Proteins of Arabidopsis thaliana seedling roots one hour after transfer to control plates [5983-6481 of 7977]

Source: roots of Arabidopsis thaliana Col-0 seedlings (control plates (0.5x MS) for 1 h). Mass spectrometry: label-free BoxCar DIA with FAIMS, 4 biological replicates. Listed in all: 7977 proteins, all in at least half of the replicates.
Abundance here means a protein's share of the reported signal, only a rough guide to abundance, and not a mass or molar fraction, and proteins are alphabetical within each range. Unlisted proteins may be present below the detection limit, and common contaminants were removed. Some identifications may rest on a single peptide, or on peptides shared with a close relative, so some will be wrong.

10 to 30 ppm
AATL1 (Lysine histidine transporter-like 8); ABCC10 (ABC transporter C family member 10); ACBP1 (Acyl-CoA-binding domain-containing protein 1); ACBP2 (Acyl-CoA-binding domain-containing protein 2); ADC2 (Arginine decarboxylase 2); AHL (3',5'-bisphosphate nucleotidase AHL); AHL13 (AT-hook motif nuclear-localized protein 13); AIH (Agmatine deiminase); AMT1-2 (Ammonium transporter 1 member 2); AO1 (Primary amine oxidase 1); ARI5 (Probable E3 ubiquitin-protein ligase ARI5); ARP6 (Actin-related protein 6); ARPN (Basic blue protein); ARR1 (Two-component response regulator ARR1); ASIL1 (Trihelix transcription factor ASIL1); At1g01930 (zinc finger protein-like protein); AT1G05320 (myosin heavy chain%2C embryonic smooth protein); AT1G07470 (Transcription factor IIA%2C alpha/beta subunit); At1g08370 (mRNA-decapping enzyme-like protein); AT1G09195 (Ppx-GppA phosphatase); AT1G09910 (Rhamnogalacturonate lyase family protein); At1g10490 (RNA cytidine acetyltransferase 1); At1g11480 (eukaryotic translation initiation factor-like protein); AT1G12650 (rRNA biogenesis RRP36-like protein); At1g14220 (Ribonuclease T2 family protein); AT1G16180 (Serinc-domain containing serine and sphingolipid biosynthesis protein).
AT1G17100.1 (SOUL heme-binding family protein); At1g18030 (Probable protein phosphatase 2C 8); At1g20460 (NADH-ubiquinone oxidoreductase chain); At1g22430 (Alcohol dehydrogenase-like 1); AT1G29030 (Apoptosis inhibitory protein 5 (API5)); AT1G29120 (Hydrolase-like protein family); AT1G29980 (choice-of-anchor C domain protein%2C putative (Protein of unknown function%2C DUF642)); AT1G30470 (SIT4 phosphatase-associated family protein); At1g30850 (root hair specific 4); At1g34300 (G-type lectin S-receptor-like serine/threonine-protein kinase At1g34300); At1g34420 (leucine-rich repeat transmembrane protein kinase family protein); At1g47380 (Probable protein phosphatase 2C 12); At1g50575 (Putative lysine decarboxylase family protein); AT1G50730 (Uncharacterized protein); AT1G53710 (Calcineurin-like metallo-phosphoesterase superfamily protein); At1g54540 (Late embryogenesis abundant (LEA) hydroxyproline-rich glycoprotein family); At1g54730 (Sugar transporter ERD6-like 5); At1g54780 (UPF0603 protein At1g54780, chloroplastic); AT1G61980.1 (Mitochondrial transcription termination factor family protein); AT1G63420 (O-glucosyltransferase-like protein (DUF821)); At1g67360 (REF/SRPP-like protein At1g67360); AT1G67580.1 (Protein kinase superfamily protein); At1g74460 (GDSL esterase/lipase At1g74460); At1g75130 (cytochrome P450%2C family 721%2C subfamily A%2C polypeptide 1); At1g75510 (Transcription initiation factor IIF%2C beta subunit); At1g76020 (Thioredoxin superfamily protein).
At1g76810 (eukaryotic translation initiation factor 2 (eIF-2) family protein); AT1G79070.1 (SNARE-associated protein-like protein); AT1G79270 (evolutionarily conserved C-terminal region 8); At1g80880 (Pentatricopeptide repeat-containing protein At1g80880, mitochondrial); At2g19710 (Regulator of Vps4 activity in the MVB pathway protein); At2g23100 (Cysteine/Histidine-rich C1 domain family protein); At2g27730 (Uncharacterized protein At2g27730, mitochondrial); At2g28450 (Zinc finger CCCH domain-containing protein 24); At2g34160 (Uncharacterized protein At2g34160); AT2G35330 (RING/U-box superfamily protein); At2g35410 (RNA-binding (RRM/RBD/RNP motifs) family protein); At2g37400 (Tetratricopeptide repeat (TPR)-like superfamily protein); At2g38180 (GDSL esterase/lipase At2g38180); At2g39410 (alpha/beta-Hydrolases superfamily protein); At2g40140 (Zinc finger CCCH domain-containing protein 29); At2g43240 (CMP-sialic acid transporter 2); AT2G43320 (S-adenosyl-L-methionine-dependent methyltransferases superfamily protein); At2g44510 (Protein BCCIP homolog); At3g05170 (Phosphoglycerate mutase-like protein AT74); AT3G11950.1 (TRAF-like superfamily protein); AT3G12590 (Uncharacterized protein); AT3G13440 (S-adenosyl-L-methionine-dependent methyltransferases superfamily protein); AT3G13845 (transmembrane protein); AT3G14590.1 (Calcium-dependent lipid-binding (CaLB domain) family protein); At3g19950 (E3 ubiquitin-protein ligase RING1-like); At3g27390 (Uncharacterized membrane protein At3g27390).
At3g46100 (Histidine--tRNA ligase, chloroplastic/mitochondrial); AT3G47040 (Glycosyl hydrolase family protein); AT3G49490.1 (hypothetical protein); At3g51130 (PHAF1 protein At3g51130); At3g52155 (Uncharacterized protein At3g52155, chloroplastic); AT3G52390 (TatD related DNase); AT3G55600 (Membrane fusion protein Use1); AT3G57000.1 (nucleolar essential protein-like protein); At3g58600 (Adaptin ear-binding coat-associated protein 1 NECAP-1); At3g59110 (Protein kinase superfamily protein); AT4G00930.1 (COP1-interacting protein 4.1); At4g02480 (AAA-type ATPase family protein); AT4G03200 (catalytics); AT4G10970 (ribosome maturation factor); At4g12640 (RNA recognition motif (RRM)-containing protein); At4g15930 (Dynein light chain type 1 family protein); At4g23500 (Pectin lyase-like superfamily protein); AT4G24200 (Transcription elongation factor (TFIIS) family protein); AT4G25610 (C2H2-like zinc finger protein); AT4G28070 (AFG1-like ATPase family protein); AT4G29440 (Regulator of Vps4 activity in the MVB pathway protein); At4g31350 (Core-2/I-branching beta-1%2C6-N-acetylglucosaminyltransferase family protein); At4g31460 (Ribosomal L28 family); AT4G31570 (nucleoporin); At4g33945 (ARM repeat superfamily protein); At4g38690 (PLC-like phosphodiesterases superfamily protein).
AT5G01400.1 (HEAT repeat-containing protein); At5g12850 (Zinc finger CCCH domain-containing protein 56); At5g13260 (myosin); At5g14240 (Thioredoxin superfamily protein); At5g15750 (Alpha-L RNA-binding motif/Ribosomal protein S4 family protein); At5g17190 (B-cell receptor-associated-like protein); At5g19370 (Rhodanese-like/PpiC domain-containing protein 12, chloroplastic); At5g20200 (nucleoporin-like protein); AT5G22020 (Calcium-dependent phosphotriesterase superfamily protein); At5g24840 (tRNA (guanine-N(7)-)-methyltransferase); At5g32450 (RNA binding (RRM/RBD/RNP motifs) family protein); AT5G35730.1 (EXS (ERD1/XPR1/SYG1) family protein); AT5G37290 (ARM repeat superfamily protein); At5g38200 (Class I glutamine amidotransferase-like superfamily protein); At5g40300 (CASP-like protein 4A1); AT5G45020 (Glutathione S-transferase family protein); At5g45160 (Protein ROOT HAIR DEFECTIVE 3 homolog 2); At5g63670 (Transcription elongation factor SPT4 homolog 2); At5g65520 (Tetratricopeptide repeat (TPR)-like superfamily protein); At5g66720 (Probable protein phosphatase 2C 80); ATE1 (Arginyl-tRNA--protein transferase 1); ATR2 (NADPH--cytochrome P450 reductase 2); BAG4 (BAG family molecular chaperone regulator 4); BFT (Protein BROTHER of FT and TFL 1); BLI (Protein BLISTER); CDC48D (Cell division control protein 48 homolog D).
CDS2 (Phosphatidate cytidylyltransferase 2); CER26 (Protein ECERIFERUM 26); CESA6 (Cellulose synthase A catalytic subunit 6 [UDP-forming]); CHLD (Magnesium-chelatase subunit ChlD, chloroplastic); CJD1 (Protein CHLOROPLAST J-LIKE DOMAIN 1, chloroplastic); CKL2 (Casein kinase 1-like protein 2); CKL3 (Casein kinase 1-like protein 3); CML25 (Probable calcium-binding protein CML25); CNX2 (GTP 3',8-cyclase, mitochondrial); CPSF30 (30-kDa cleavage and polyadenylation specificity factor 30); CRK19 (Cysteine-rich receptor-like protein kinase 19); CRK2 (CDPK-related kinase 2); CRPK1 (Cold-responsive protein kinase 1); CSLA14 (Probable glucomannan 4-beta-mannosyltransferase 14); CXE1 (Probable carboxylesterase 1); CYP21-1 (Peptidyl-prolyl cis-trans isomerase CYP21-1); CYP79F2 (Hexahomomethionine N-hydroxylase); CYP94B3 (Cytochrome P450 94B3); DDB2 (Protein DAMAGED DNA-BINDING 2); DHAR3 (Glutathione S-transferase DHAR3, chloroplastic); DUR3 (Urea-proton symporter DUR3); ERD6 (Sugar transporter ERD6); ERDJ2B (DnaJ protein ERDJ2B); EXPA13 (Expansin-A13); FAB1A (1-phosphatidylinositol-3-phosphate 5-kinase FAB1A); FAP2 (Fatty-acid-binding protein 2).
FGT1 (Protein FORGETTER 1); FKBP19 (Peptidyl-prolyl cis-trans isomerase FKBP19, chloroplastic); FTSH11 (ATP-dependent zinc metalloprotease FTSH 11, chloroplastic/mitochondrial); FTSHI1 (Probable inactive ATP-dependent zinc metalloprotease FTSHI 1, chloroplastic); FTSHI5 (Probable inactive ATP-dependent zinc metalloprotease FTSHI 5, chloroplastic); GAE5 (UDP-glucuronate 4-epimerase 5); GDPDL1 (Glycerophosphodiester phosphodiesterase GDPDL1); GFAT1 (Glutamine--fructose-6-phosphate aminotransferase [isomerizing] 1); GLIP2 (GDSL esterase/lipase 2); GLYR2 (Glyoxylate/succinic semialdehyde reductase 2, chloroplastic); GRXS1 (Monothiol glutaredoxin-S1); GWD1 (Alpha-glucan water dikinase 1, chloroplastic); HIPP26 (Heavy metal-associated isoprenylated plant protein 26); HMG1 (3-hydroxy-3-methylglutaryl-coenzyme A reductase 1); HPTG1 (Hydroxyproline O-galactosyltransferase HPGT1); HSFB2A (Heat stress transcription factor B-2a); IGMT4 (Indole glucosinolate O-methyltransferase 4); ILP1 (Transcriptional repressor ILP1); IMP1B (Mitochondrial ATP-independent inner membrane protease subunit 2); INDH (Iron-sulfur protein required for NADH dehydrogenase, mitochondrial); IP5P15 (Type II inositol polyphosphate 5-phosphatase 15); IQD13 (Protein IQ-DOMAIN 13); KIN14A (Kinesin-like protein KIN-14A); LARP1B (La-related protein 1B); LCB2a (Long chain base biosynthesis protein 2a); LECRK19 (L-type lectin-domain containing receptor kinase I.9).
LSF2 (Phosphoglucan phosphatase LSF2, chloroplastic); LTPG13/LTPG14 (Non-specific lipid transfer protein GPI-anchored 13); MAP65-6 (65-kDa microtubule-associated protein 6); MCM3 (DNA replication licensing factor MCM3); MCTP9 (Multiple C2 domain and transmembrane region protein 9); MDN1 (Midasin); MEB2 (Membrane protein of ER body 2); MEMB11 (Membrin-11); MFDX1 (Adrenodoxin-like protein 1, mitochondrial); MPK12 (Mitogen-activated protein kinase 12); MPK16 (Mitogen-activated protein kinase 16); MPK17 (Mitogen-activated protein kinase 17); MPK7 (Mitogen-activated protein kinase 7); NCA1 (Protein NCA1); NET1D (Protein NETWORKED 1D); NFD2 (Protein NUCLEAR FUSION DEFECTIVE 2); NPF2.10 (Protein NRT1/ PTR FAMILY 2.10); NUDT2 (Nudix hydrolase 2); NUP107 (Nuclear pore complex protein NUP107); NUP35 (Nuclear pore complex protein NUP35); NUP88 (Nuclear pore complex protein NUP88); OBE3 (Protein OBERON 3); OCT1 (Mitochondrial intermediate peptidase, mitochondrial); OSCA1.2 (Hyperosmolality-gated Ca2+ permeable channel 1.2); OSCA1.8 (Hyperosmolality-gated Ca2+ permeable channel 1.8); P4H9 (Probable prolyl 4-hydroxylase 9).
PABN3 (Polyadenylate-binding protein 3); PAE3 (Pectin acetylesterase 3); PARP1 (Poly [ADP-ribose] polymerase 1); PAS1 (Peptidyl-prolyl cis-trans isomerase PASTICCINO1); PAT07 (Probable protein S-acyltransferase 7); PAT1H1 (Protein PAT1 homolog 1); PBL27 (Serine/threonine-protein kinase PBL27); PBS1 (Serine/threonine-protein kinase PBS1); PCMP-H64 (Pentatricopeptide repeat-containing protein At1g04840); PDLP7 (Plasmodesmata-located protein 7); PER66 (Peroxidase 66); PER7 (Peroxidase 7); PETE (Plastocyanin minor isoform, chloroplastic); PFK4 (ATP-dependent 6-phosphofructokinase 4, chloroplastic); PHOT1 (Phototropin-1); PILS3 (Protein PIN-LIKES 3); PIRL3 (Plant intracellular Ras-group-related LRR protein 3); PLP2 (Patatin-like protein 2); POL2A (DNA polymerase epsilon catalytic subunit A); PPAN (Peter Pan-like protein); PPC6-1 (Probable protein phosphatase 2C 33); PRF3 (Profilin-3); PRN2 (Pirin-like protein 2); PSBO1 (Oxygen-evolving enhancer protein 1-1, chloroplastic); PTAC2 (Pentatricopeptide repeat-containing protein At1g74850, chloroplastic); PUB62 (U-box domain-containing protein 62).
QKY (Protein QUIRKY); RABA1G (Ras-related protein RABA1g); RABA4C (Ras-related protein RABA4c); RALF1 (Protein RALF-like 1); RPL21M (Large ribosomal subunit protein bL21m); SBT2.3 (Subtilisin-like protease SBT2.3); SDE3 (Probable RNA helicase SDE3); SDP1 (Triacylglycerol lipase SDP1); SEC16B (Protein transport protein SEC16B homolog); SECA2 (Protein translocase subunit SECA2, chloroplastic); SMC4 (Structural maintenance of chromosomes protein 4); SPHK2 (Sphingosine kinase 2); SULTR3;5 (Probable sulfate transporter 3.5); SUN2 (SUN domain-containing protein 2); SWI3C (SWI/SNF complex subunit SWI3C); TAF12B (Transcription initiation factor TFIID subunit 12b); TIC100 (Protein TIC 100); TOC120 (Translocase of chloroplast 120, chloroplastic); TOP2 (DNA topoisomerase 2); TPR1 (Topless-related protein 1); UGT71D2 (UDP-glycosyltransferase 71D2); UGT74C1 (UDP-glycosyltransferase 74C1); UGT87A1 (UDP-glycosyltransferase 87A1); UXT3 (UDP-xylose transporter 3); VIR (Protein virilizer homolog); VPS3 (Vacuolar sorting protein 3).
VPS34 (Phosphatidylinositol 3-kinase VPS34); WSD4 (Wax ester synthase/diacylglycerol acyltransferase 4); XTH19 (Xyloglucan endotransglucosylase/hydrolase protein 19); XTH32 (Probable xyloglucan endotransglucosylase/hydrolase protein 32); XYLT (Beta-1,2-xylosyltransferase); YY1 (Zinc finger transcription factor YY1).

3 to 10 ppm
AAO2 (Indole-3-acetaldehyde oxidase); ABCB26 (ABC transporter B family member 26, chloroplastic); ACP4 (Acyl carrier protein 4, chloroplastic); AHL14 (AT-hook motif nuclear-localized protein 14); AIP2 (E3 ubiquitin-protein ligase AIP2); APL2 (Glucose-1-phosphate adenylyltransferase large subunit 2, chloroplastic); ARID4 (AT-rich interactive domain-containing protein 4); ARP5 (Actin-related protein 5); ASPG1 (Protein ASPARTIC PROTEASE IN GUARD CELL 1); At1g01730 (T1N6.14 protein); At1g10580 (Transducin/WD40 repeat-like superfamily protein); AT1G14820 (Sec14p-like phosphatidylinositol transfer family protein); AT1G16270 (kinase superfamily with octicosapeptide/Phox/Bem1p domain-containing protein).
AT1G17940 (Endosomal targeting BRO1-like domain-containing protein); At1g19860 (Zinc finger CCCH domain-containing protein 6); At1g22800 (Putative methyltransferase At1g22800, mitochondrial); At1g26690 (Transmembrane emp24 domain-containing protein p24delta9); At1g27000 (GRIP/coiled-coil protein%2C putative (DUF1664)); At1g29530 (At1g29530); At1g33170 (Probable methyltransferase PMT18); At1g44920 (transmembrane protein); AT1G47278 (IMS import disulfide relay-system CHCH-CHCH-like Cx9C domain-containing protein); AT1G51790 (Leucine-rich repeat protein kinase family protein); AT1G60620 (RNA polymerase I subunit 43); AT1G61100 (disease resistance protein (TIR class)); AT1G62085.1 (Mitochondrial transcription termination factor family protein).
At1g63310 (Uncharacterized protein At1g63310); AT1G66520 (formyltransferase); At1g71950 (Proteinase inhibitor%2C propeptide); AT1G73450.1 (Protein kinase superfamily protein); AT1G74530 (transmembrane protein); At2g14635 (ARABIDILLO protein); At2g19270 (mitotic checkpoint protein PRCC-carboxy-term protein); At2g20560 (DNAJ heat shock family protein); AT2G21195 (Uncharacterized protein); AT2G21550.1 (Bifunctional dihydrofolate reductase/thymidylate synthase); AT2G22690 (zinc ion binding protein); AT2G22795 (Uncharacterized protein); At2g25330 (TRAF-like family protein).
At2g30270 (Protein LURP-one-related 7); At2g38480 (CASP-like protein 4B1); AT2G40316.1 (autophagy-like protein); At2g40980 (Protein kinase superfamily protein); At2g41970 (Probable protein kinase At2g41970); At2g42310 (ESSS subunit of NADH); At2g46630 (serine/arginine repetitive matrix protein); AT3G02900 (Low-density receptor-like protein); At3g02910 (Putative gamma-glutamylcyclotransferase At3g02910); AT3G06820.2 (Mov34/MPN/PAD-1 family protein); AT3G07310 (phosphoserine aminotransferase%2C putative (DUF760)); AT3G08890 (DUF538 family protein); At3g09925 (Pollen Ole e 1 allergen and extensin family protein).
At3g10130 (Heme-binding-like protein At3g10130, chloroplastic); AT3G15160 (AP-5 complex subunit zeta-1); At3g17380 (TRAF-like family protein); AT3G17920 (Outer arm dynein light chain 1 protein); AT3G18035.1 (winged-helix DNA-binding transcription factor family protein); At3g18560 (Uncharacterized protein); AT3G19000 (2-oxoglutarate (2OG) and Fe(II)-dependent oxygenase superfamily protein); At3g21300 (RNA methyltransferase family protein); At3g25716 (transmembrane protein); AT3G26600 (armadillo repeat only 4); AT3G26700 (Protein kinase superfamily protein); AT3G29400.1 (exocyst subunit exo70 family protein E1); At3g29680 (BAHD acyltransferase At3g29680).
AT3G30380 (alpha/beta-Hydrolases superfamily protein); AT3G47010 (Glycosyl hydrolase family protein); At3g50130 (transmembrane protein%2C putative (DUF247)); AT3G52170 (DNA binding protein); At3g57470 (Insulin-degrading enzyme-like 2); AT3G62860.1 (alpha/beta-Hydrolases superfamily protein); AT4G01040 (Glycosyl hydrolase superfamily protein); AT4G02720.1 (Ras-induced vulval development antagonist protein); At4g03120 (U1 small nuclear ribonucleoprotein C); AT4G10730 (Protein kinase superfamily protein); At4g15380 (cytochrome P450%2C family 705%2C subfamily A%2C polypeptide 4); At4g22300 (Probable carboxylesterase SOBER1-like); AT4G23420 (NAD(P)-binding Rossmann-fold superfamily protein).
At4g25300 (2-oxoglutarate (2OG) and Fe(II)-dependent oxygenase superfamily protein); At4g26130 (cotton fiber protein); At4g34730 (Probable ribosome-binding factor A, chloroplastic); At4g37660 (Ribosomal protein L12/ ATP-dependent Clp protease adaptor protein ClpS family protein); At4g38760 (nucleoporin (DUF3414)); At5g03900 (Uncharacterized protein At5g03900, chloroplastic); AT5G04370.1 (S-adenosyl-L-methionine-dependent methyltransferases superfamily protein); At5g07080 (HXXXD-type acyl-transferase family protein); At5g11960 (Probable magnesium transporter NIPA9); AT5G12240 (octanoyltransferase); AT5G14260 (Rubisco methyltransferase family protein); At5g15810 (tRNA (guanine(26)-N(2))-dimethyltransferase 1); At5g16890 (Exostosin family protein).
At5g18470 (Curculin-like (mannose-binding) lectin family protein); At5g18550 (Zinc finger CCCH domain-containing protein 58); AT5G18980 (ARM repeat superfamily protein); At5g22880 (Histone H2B.10); At5g27330 (Prefoldin chaperone subunit family protein); At5g38100 (Probable S-adenosylmethionine-dependent methyltransferase At5g38100); AT5G42660.1 (DNA-directed RNA polymerase subunit beta (DUF616)); AT5G42770 (Maf-like protein); At5g44450 (Alpha N-terminal protein methyltransferase 1); At5g48380 (Probably inactive leucine-rich repeat receptor-like protein kinase At5g48380); AT5G48650.1 (Nuclear transport factor 2 (NTF2) family protein with RNA binding (RRM-RBD-RNP motifs) domain-containing protein); AT5G53860 (embryo defective 2737); AT5G57120 (nucleolar/coiled-body phosphoprotein).
AT5G58200 (Calcineurin-like metallo-phosphoesterase superfamily protein); At5g63260 (Zinc finger CCCH domain-containing protein 67); At5g63930 (Probable leucine-rich repeat receptor-like protein kinase At5g63930); At5g64460 (Phosphoglycerate mutase-like protein 1); At5g64816 (Uncharacterized protein At5g64816); AT5G67610 (transmembrane protein (DUF2215)); ATG4B (Cysteine protease ATG4b); ATP23 (Mitochondrial inner membrane protease ATP23); AUG3 (AUGMIN subunit 3); AUG4 (AUGMIN subunit 4); B1L (Protein BYPASS1-LIKE); BCHB (BEACH domain-containing protein B); BLOS2 (Biogenesis of lysosome-related organelles complex 1 subunit 2).
BSK7 (Serine/threonine-protein kinase BSK7); BTAF1 (TATA-binding protein-associated factor BTAF1); CAMTA6 (Calmodulin-binding transcription activator 6); CER2 (Protein ECERIFERUM 2); CHLP (Geranylgeranyl diphosphate reductase, chloroplastic); CIP111 (Calmodulin-interacting protein 111); CKL5 (Casein kinase 1-like protein 5); CLC-B (Chloride channel protein CLC-b); CML21 (Probable calcium-binding protein CML21); CRRSP4 (Cysteine-rich repeat secretory protein 4); CWINV5 (Beta-fructofuranosidase, insoluble isoenzyme CWINV5); CXE13 (Probable carboxylesterase 13); CYP28 (Peptidyl-prolyl cis-trans isomerase CYP28, chloroplastic).
CYP710A1 (Cytochrome P450 710A1); DABB1 (Stress-response A/B barrel domain-containing protein DABB1); DEGP10 (Protease Do-like 10, mitochondrial); DEGP2 (Protease Do-like 2, chloroplastic); DIR10 (Dirigent protein 10); E2FF (E2F transcription factor-like E2FF); ECT4 (YTH domain-containing protein ECT4); ELD1 (Glycosyltransferase-like KOBITO 1); EML1 (Protein EMSY-LIKE 1); EML3 (Protein EMSY-LIKE 3); EP3 (Endochitinase EP3); FBA7 (Fructose-bisphosphate aldolase 7, cytosolic); FLOT1 (Flotillin-like protein 1).
FPG1 (Formamidopyrimidine-DNA glycosylase); FSD3 (Superoxide dismutase [Fe] 3, chloroplastic); GATA (Glutamyl-tRNA(Gln) amidotransferase subunit A, chloroplastic/mitochondrial); GAUT1 (Polygalacturonate 4-alpha-galacturonosyltransferase); GRP23 (Pentatricopeptide repeat-containing protein At1g10270); GXM3 (Glucuronoxylan 4-O-methyltransferase 3); HEN4 (KH domain-containing protein HEN4); HMA1 (Probable cadmium/zinc-transporting ATPase HMA1, chloroplastic); HRD1B (ERAD-associated E3 ubiquitin-protein ligase HRD1B); HVA22H/HVA22G/HVA22I (HVA22-like protein h); ICR2 (Interactor of constitutive active ROPs 2, chloroplastic); ILK1 (Integrin-linked protein kinase 1); IMPL1 (Phosphatase IMPL1, chloroplastic).
INO80 (Chromatin-remodeling ATPase INO80); IQM4 (IQ domain-containing protein IQM4); ISA1 (Isoamylase 1, chloroplastic); ISPE (4-diphosphocytidyl-2-C-methyl-D-erythritol kinase, chloroplastic); JMJ27 (Lysine-specific demethylase JMJ27); KAT5 (3-ketoacyl-CoA thiolase 5, peroxisomal); KIN14N (Kinesin-like protein KIN-14N); LAC12 (Laccase-12); MAP3KE2 (MAP3K epsilon protein kinase 2); MEBL (Membrane protein of ER body-like protein); MED17 (Mediator of RNA polymerase II transcription subunit 17); MED18 (Mediator of RNA polymerase II transcription subunit 18); MPK15 (Mitogen-activated protein kinase 15).
MPK19 (Mitogen-activated protein kinase 19); MYOB2 (Myosin-binding protein 2); NAR1 (Protein NAR1); NEDD1 (Protein NEDD1); NOP2C (rRNA (cytosine-C(5))-methyltransferase NOP2C); NPF5.13 (Protein NRT1/ PTR FAMILY 5.13); NRAMP1 (Metal transporter Nramp1); NTF2A (Nuclear transport factor 2A); NTMC2T6.1 (C2 domain-containing protein At1g53590); OFUT27 (O-fucosyltransferase 27); OFUT29 (O-fucosyltransferase 29); OPT3 (Oligopeptide transporter 3); PAGR (Protein PECTIC ARABINOGALACTAN SYNTHESIS-RELATED).
PAH1 (Phosphatidate phosphatase PAH1); PAP85 (Vicilin-like seed storage protein At3g22640); PBL11 (Probable serine/threonine-protein kinase PBL11); PCMP-H38 (Pentatricopeptide repeat-containing protein At5g48910); PEL1 (Protein PELOTA 1); PER26 (Probable peroxidase 26); PGM (Phosphoglycerate mutase-like protein); PIE1 (Protein PHOTOPERIOD-INDEPENDENT EARLY FLOWERING 1); PIN3 (Auxin efflux carrier component 3); PLA1 (Phospholipase A I); PLIM2B (LIM domain-containing protein PLIM2b); POT8 (Potassium transporter 8); PP2A15 (F-box protein PP2-A15).
PRMT11 (Protein arginine N-methyltransferase 1.1); PUX9 (Plant UBX domain-containing protein 9); RABG2 (Ras-related protein RABG2); RAV2 (AP2/ERF and B3 domain-containing transcription repressor RAV2); RBOHG (Putative respiratory burst oxidase homolog protein G); REIL1 (Cytoplasmic 60S subunit biogenesis factor REI1 homolog 1); RH39 (DEAD-box ATP-dependent RNA helicase 39); RHON1 (Rho-N domain-containing protein 1, chloroplastic); RKF3 (Probable LRR receptor-like serine/threonine-protein kinase RKF3); RPL1 (Large ribosomal subunit protein uL1c); RPL17 (Large ribosomal subunit protein bL17c); RPOT2 (DNA-directed RNA polymerase 2, chloroplastic/mitochondrial); rps14 (Small ribosomal subunit protein uS14c).
RPS17 (Small ribosomal subunit protein uS17c); RRP6L2 (Protein RRP6-like 2); SAC3A (SAC3 family protein A); SAC4 (Phosphoinositide phosphatase SAC4); SBE2.2 (1,4-alpha-glucan-branching enzyme 2-2, chloroplastic/amyloplastic); SCC2 (Sister chromatid cohesion protein SCC2); SCC4 (Sister chromatid cohesion protein SCC4); SCL5 (Scarecrow-like protein 5); SGF29A (SAGA-associated factor 29 homolog A); SMP2 (Pre-mRNA-splicing factor SLU7-B); SURF1 (Surfeit locus protein 1); SWA2 (Protein SLOW WALKER 2); TFB1-1 (General transcription and DNA repair factor IIH subunit TFB1-1).
TFIIS (Transcription elongation factor TFIIS); THG2 (tRNA(His) guanylyltransferase 2); THO5B (THO complex subunit 5B); TIC (Protein TIME FOR COFFEE); TOC90 (Translocase of chloroplast 90, chloroplastic); TOPP6 (Serine/threonine-protein phosphatase PP1 isozyme 6); TPT (Triose phosphate/phosphate translocator TPT, chloroplastic); UBP26 (Ubiquitin carboxyl-terminal hydrolase 26); UEV1B (Ubiquitin-conjugating enzyme E2 variant 1B); VPS33 (Vacuolar protein-sorting-associated protein 33 homolog); WDL4 (Protein WVD2-like 4); YAK1 (Dual specificity protein kinase YAK1 homolog).